# Zea mays ZEAMMB73_Zm00001d010920, S-adenosylmethionine synthase

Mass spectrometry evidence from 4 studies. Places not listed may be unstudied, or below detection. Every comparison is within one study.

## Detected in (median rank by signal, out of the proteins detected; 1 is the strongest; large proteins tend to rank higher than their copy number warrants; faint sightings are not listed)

root (Zea mays with Herbaspirillum seropedicae); #20 of 1000 (1 study)
callus; #210 of 1400 (1 study)
embryo; #530 of 1700 (1 study)
leaf; #590 of 1700 (1 study)
leaf (Zea mays with Bipolaris maydis); #400 of 680 (1 study)

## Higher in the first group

callus induced in culture from immature zygotic embryos of maize Tuxpeño VS-535 vs immature zygotic embryos of maize Tuxpeño VS-535; callus induced from immature embryo (one month) vs immature embryo: 2.8x (n=3)
callus induced in culture from mature zygotic embryos of maize Tuxpeño VS-535 vs mature zygotic embryos of maize Tuxpeño VS-535; callus induced from mature embryo (one month) vs mature embryo: quantified only in Callus from mature (n=3)

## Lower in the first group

mature zygotic embryos of maize Tuxpeño VS-535 vs immature zygotic embryos of maize Tuxpeño VS-535; mature embryo vs immature embryo: quantified only in Immature embryo (n=3)